**Proteins in an amyloid fibril extract from ankle skin of a person with hereditary transthyretin amyloidosis (rows 1–232 of 1856)**

In hereditary transthyretin amyloidosis, mutant and wild-type transthyretin from the plasma aggregate into amyloid fibrils that deposit in tissues, including skin. Fibrils were isolated from a few milligrams of ankle skin biopsy. The tissue was washed repeatedly, digested with bacterial collagenase and then extracted with cold water, which releases amyloid fibrils. The extract was also used for cryo-EM structure determination.

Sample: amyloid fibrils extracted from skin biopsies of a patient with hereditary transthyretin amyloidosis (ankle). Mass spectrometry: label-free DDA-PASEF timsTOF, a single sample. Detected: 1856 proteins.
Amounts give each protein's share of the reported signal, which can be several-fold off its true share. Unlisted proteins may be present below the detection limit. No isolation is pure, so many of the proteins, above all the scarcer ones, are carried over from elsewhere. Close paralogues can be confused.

KRT1: 17%, known location: cell membrane and cytoplasm; KRT10: 10%, known location: secreted and extracellular space; KRT2: 6.9%, known location: cytoplasm; ANXA2: 2.4%, known location: secreted and extracellular space; KRT5: 2%, known location: cytoplasm; KRT14: 1.9%, known location: cytoplasm and nucleus; APCS: 1.8%, known location: secreted; CPA3: 0.87%, known location: cytoplasmic vesicle and secretory vesicle; LGALS7: 0.86%, known location: cytoplasm and nucleus; DSP: 0.83%, known location: cell junction and desmosome; CTSG: 0.75%, known location: cell membrane and cytoplasmic granule; KPRP: 0.68%, known location: cytoplasm; CMA1: 0.63%, known location: secreted and cytoplasmic granule; AHNAK: 0.63%, known location: nucleus; C3: 0.61%, known location: secreted and cell surface; DSG1: 0.58%, known location: cell membrane and cell junction; TTR: 0.52%, known location: secreted and cytoplasm; HRNR: 0.52%, known location: cytoplasmic granule; VDAC2: 0.47%, known location: mitochondrion and membrane; VDAC1: 0.44%, known location: mitochondrion and cell membrane; ALB: 0.43%, known location: secreted; KRT16: 0.42%; FLG2: 0.38%, known location: cytoplasm and cytoplasmic granule; H2BC5: 0.37%, known location: nucleus and chromosome; TMEM43: 0.36%, known location: endoplasmic reticulum and nucleus; JUP: 0.36%, known location: cell junction and adherens junction; ATP5F1B: 0.35%, known location: mitochondrion; APOA4: 0.35%, known location: secreted.
ANXA1: 0.35%, known location: nucleus and cytoplasm; TPSB2: 0.34%, known location: secreted; APOE: 0.33%, known location: secreted and extracellular space; COL6A3: 0.31%, known location: secreted and extracellular space; SBSN: 0.31%, known location: secreted; ACTG1: 0.31%, known location: cytoplasm and cytoskeleton; KRT6B: 0.31%; ITGB1: 0.3%, known location: cell membrane and cell projection; DSC1: 0.29%, known location: cell membrane and cell junction; HSPA5: 0.26%, known location: endoplasmic reticulum and melanosome; P4HB: 0.26%, known location: endoplasmic reticulum and melanosome; GAPDH: 0.25%, known location: cytoplasm and cytosol; ALDH3A2: 0.25%, known location: microsome membrane and endoplasmic reticulum; CSTA: 0.25%, known location: cytoplasm; ACTA2: 0.24%, known location: cytoplasm and cytoskeleton; ATP1A1: 0.24%, known location: cell membrane and basolateral cell membrane; HSP90B1: 0.23%, known location: endoplasmic reticulum and sarcoplasmic reticulum lumen; ANXA4: 0.23%, known location: zymogen granule membrane; KPLCE: 0.23%; VDAC3: 0.21%, known location: mitochondrion and membrane; PDIA3: 0.2%, known location: endoplasmic reticulum and melanosome; ATP5F1A: 0.2%, known location: mitochondrion and cell membrane; SOD2: 0.2%, known location: mitochondrion; SERPINB8: 0.19%, known location: cytoplasm; CANX: 0.19%, known location: endoplasmic reticulum and mitochondrion; ANXA5: 0.19%; GLUD1: 0.19%, known location: mitochondrion and endoplasmic reticulum; RPS27A: 0.18%, known location: cytoplasm and nucleus.
UQCRC2: 0.18%, known location: mitochondrion; A2ML1: 0.18%, known location: secreted; HLA-A: 0.18%, known location: cell membrane and endoplasmic reticulum; KRT78: 0.18%; COL6A1: 0.18%, known location: secreted and extracellular space; CALML5: 0.18%; VTN: 0.18%, known location: secreted and extracellular space; GPNMB: 0.17%, known location: cell membrane and melanosome membrane; LY6D: 0.16%, known location: cell membrane; C9: 0.16%, known location: secreted and target cell membrane; TACSTD2: 0.16%, known location: membrane; CALR: 0.16%, known location: endoplasmic reticulum and cytoplasm; UQCRC1: 0.16%, known location: mitochondrion; HADHA: 0.15%, known location: mitochondrion; PKP1: 0.15%, known location: cell junction and desmosome; GANAB: 0.15%, known location: endoplasmic reticulum and Golgi; FLG: 0.15%, known location: cytoplasmic granule; ALDH2: 0.15%, known location: mitochondrion; H2AC11: 0.14%, known location: nucleus and chromosome; DCD: 0.14%, known location: secreted and membrane; CAT: 0.14%, known location: peroxisome; CKAP4: 0.14%, known location: endoplasmic reticulum and cell membrane; FLNA: 0.14%, known location: cytoplasm and cell cortex; HBB: 0.13%; ENO1: 0.13%, known location: cytoplasm and cell membrane; HSPB1: 0.13%, known location: cytoplasm and nucleus; ITGA2: 0.13%, known location: membrane; ANXA8L1: 0.13%.
LAMP1: 0.13%, known location: lysosome and endosome membrane; TUBA1C: 0.13%, known location: cytoplasm and cytoskeleton; EEF1A1: 0.13%, known location: cytoplasm and nucleus; ANXA7: 0.13%; MYOF: 0.13%, known location: cell membrane and nucleus; BLMH: 0.13%, known location: cytoplasm and cytoplasmic granule; HSPA1A: 0.12%, known location: cytoplasm and nucleus; AOC3: 0.12%, known location: cell membrane; ACTN4: 0.12%, known location: nucleus and cytoplasm; CDSN: 0.12%, known location: secreted; HEXB: 0.12%, known location: lysosome and cytoplasmic vesicle; PHB1: 0.12%, known location: mitochondrion and nucleus; CPNE3: 0.12%, known location: nucleus and cytoplasm; KRT77: 0.12%; TGM3: 0.12%, known location: cytoplasm; SFN: 0.12%, known location: cytoplasm and nucleus; SERPINB12: 0.11%, known location: cytoplasm; ARG1: 0.11%, known location: cytoplasm and cytoplasmic granule; COL6A2: 0.11%, known location: secreted and extracellular space; HSD17B4: 0.11%, known location: peroxisome; RPN1: 0.11%, known location: endoplasmic reticulum and melanosome; IGHG1: 0.11%, known location: secreted and cell membrane; KRT8: 0.11%, known location: cytoplasm and nucleus; ITGA6: 0.11%, known location: cell membrane; PCYOX1: 0.11%, known location: lysosome; APOB: 0.11%, known location: cytoplasm and secreted; SQOR: 0.11%, known location: mitochondrion; CKMT1A: 0.11%, known location: mitochondrion.
CTNNA1: 0.11%, known location: cytoplasm and cytoskeleton; PKM: 0.11%, known location: cytoplasm and nucleus; PHB2: 0.11%, known location: mitochondrion and cytoplasm; LOX: 0.1%, known location: secreted and extracellular space; CASP14: 0.1%, known location: cytoplasm and nucleus; SPRR2D: 0.1%, known location: cytoplasm; LGALS3: 0.1%, known location: cytoplasm and nucleus; PRDX2: 0.1%, known location: cytoplasm; ITGAV: 0.099%, known location: cell membrane and cell junction; EPHX1: 0.099%, known location: microsome membrane and endoplasmic reticulum; KRT85: 0.098%; KRT86: 0.098%; TUBB2A: 0.098%, known location: cytoplasm and cytoskeleton; FBLN1: 0.096%, known location: secreted and extracellular space; CTSD: 0.095%, known location: lysosome and melanosome; CYC1: 0.094%, known location: mitochondrion; KRT17: 0.093%, known location: cytoplasm; MDH2: 0.093%, known location: mitochondrion; SPRR1B: 0.09%, known location: cytoplasm; RPN2: 0.089%, known location: endoplasmic reticulum; MT-CO2: 0.088%, known location: mitochondrion; HSPD1: 0.088%, known location: mitochondrion; PPIA: 0.088%, known location: cytoplasm and secreted; TF: 0.087%, known location: secreted; LAMP2: 0.087%, known location: lysosome and endosome membrane; IQGAP1: 0.086%, known location: cell membrane and nucleus; DSC3: 0.085%, known location: cell membrane and cell junction; SLC25A5: 0.085%, known location: mitochondrion and membrane.
KRT6A: 0.085%; ANXA6: 0.083%, known location: cytoplasm and melanosome; CAV1: 0.082%, known location: Golgi and cell membrane; DDOST: 0.082%, known location: endoplasmic reticulum; CD207: 0.082%, known location: membrane; ANXA11: 0.082%, known location: cytoplasm and melanosome; KRT80: 0.081%; CDH13: 0.081%, known location: cell membrane and cytoplasm; AZGP1: 0.08%, known location: secreted; EEF2: 0.078%, known location: cytoplasm and nucleus; SCARB2: 0.078%, known location: lysosome; ASAH1: 0.078%, known location: lysosome and secreted; EGFR: 0.076%, known location: cell membrane and endoplasmic reticulum; COL8A1: 0.074%, known location: secreted and extracellular space; KRT33B: 0.074%; MYH9: 0.073%, known location: cytoplasm and cytoskeleton; TGM1: 0.073%, known location: membrane; SLPI: 0.073%, known location: secreted; VIM: 0.073%, known location: cytoplasm and cytoskeleton; GPD2: 0.073%, known location: mitochondrion; TXN: 0.072%, known location: nucleus and cytoplasm; DEFA1: 0.072%, known location: secreted; ATP2B4: 0.072%, known location: cell membrane and cell projection; CD109: 0.072%, known location: cell membrane; ACADVL: 0.072%, known location: mitochondrion; S100A8: 0.07%, known location: secreted and cytoplasm; ATP1B3: 0.07%, known location: apical cell membrane and basolateral cell membrane; NDUFS1: 0.07%, known location: mitochondrion.
SERPINB3: 0.069%, known location: cytoplasm; HBA1: 0.069%; GDI2: 0.068%, known location: cytoplasm and membrane; TMED10: 0.068%, known location: endoplasmic reticulum and Golgi; LSS: 0.067%, known location: endoplasmic reticulum; ALDOA: 0.067%, known location: cytoplasm and myofibril; KLK14: 0.066%, known location: secreted and extracellular space; UQCRFS1: 0.066%, known location: mitochondrion; SAMM50: 0.066%, known location: mitochondrion and cytoplasm; S100A7: 0.065%, known location: cytoplasm and secreted; CLTC: 0.065%, known location: cytoplasmic vesicle membrane and membrane; HADHB: 0.065%, known location: mitochondrion and endoplasmic reticulum; ERLIN2: 0.064%, known location: endoplasmic reticulum; KRT84: 0.063%; PDIA4: 0.063%, known location: endoplasmic reticulum and melanosome; APMAP: 0.063%, known location: membrane; DSG3: 0.063%, known location: cell membrane and cell junction; LNPEP: 0.062%, known location: cell membrane and secreted; PRKCSH: 0.062%; ERMP1: 0.061%, known location: endoplasmic reticulum; GNB1: 0.061%; ITGA3: 0.06%, known location: cell membrane and cell projection; B2M: 0.06%, known location: secreted and cell surface; ANXA3: 0.06%; LRPPRC: 0.06%, known location: mitochondrion and nucleus; LAMA5: 0.059%, known location: secreted and extracellular space; ITGB5: 0.058%, known location: cell membrane; CTNND1: 0.058%, known location: cell junction and adherens junction.
DMKN: 0.058%, known location: secreted; GSDMA: 0.058%, known location: cytoplasm and perinuclear region; ACOX1: 0.058%, known location: peroxisome; PDIA6: 0.057%, known location: endoplasmic reticulum and cell membrane; NOMO2: 0.057%, known location: endoplasmic reticulum; LRP1: 0.057%, known location: cell membrane and membrane; SERPINB5: 0.056%, known location: secreted and extracellular space; ALOX12B: 0.055%, known location: cytoplasm and perinuclear region; ITGB4: 0.055%, known location: cell membrane and cell junction; KRT23: 0.055%; ENDOD1: 0.055%, known location: secreted; OGDH: 0.055%, known location: mitochondrion and nucleus; HSPA8: 0.055%, known location: cytoplasm and melanosome; SSR4: 0.054%, known location: endoplasmic reticulum; STOM: 0.054%, known location: cell membrane and cytoplasm; LMAN1: 0.054%, known location: endoplasmic reticulum and Golgi; TPI1: 0.054%, known location: cytoplasm; RPS3: 0.053%, known location: cytoplasm and nucleus; S100A16: 0.053%, known location: nucleus and nucleolus; S100A9: 0.053%, known location: secreted and cytoplasm; S100A14: 0.053%, known location: cytoplasm; PRDX1: 0.052%, known location: cytoplasm and melanosome; CTNNB1: 0.052%, known location: cytoplasm and nucleus; IGF2R: 0.052%, known location: Golgi and endosome membrane; UGGT1: 0.051%, known location: endoplasmic reticulum; COX4I1: 0.051%, known location: mitochondrion; LDHA: 0.051%, known location: cytoplasm; FABP5: 0.05%, known location: cytoplasm and nucleus.
IGKC: 0.05%, known location: secreted and cell membrane; PIP: 0.05%, known location: secreted; DYNC1H1: 0.05%, known location: cytoplasm and cytoskeleton; YWHAZ: 0.049%, known location: cytoplasm and melanosome; CYB5R3: 0.049%, known location: endoplasmic reticulum and mitochondrion; SDHA: 0.049%, known location: mitochondrion; UQCRB: 0.048%, known location: mitochondrion; TMED9: 0.048%, known location: endoplasmic reticulum and Golgi.

Serum amyloid P component, apolipoproteins E and A-IV and complement C3 make up the usual protein signature that travels with amyloid deposits, and transthyretin itself is readily detected. The extract is crude: it is dominated by epidermal keratins, and desmosomal proteins also rank above transthyretin. Mast-cell proteases from the dermis (carboxypeptidase A3, chymase, tryptase) and mitochondrial proteins also carry over, so the ranking does not reflect fibril composition alone.